**Cer 19:1;O2/20:0**

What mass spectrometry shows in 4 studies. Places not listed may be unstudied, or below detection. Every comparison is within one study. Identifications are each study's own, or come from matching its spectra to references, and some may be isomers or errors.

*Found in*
blood plasma (Mus musculus) | 2 studies
bone (Homo sapiens) | 1 study
blood plasma (Homo sapiens) | 1 study
heart (Mus musculus) | 1 study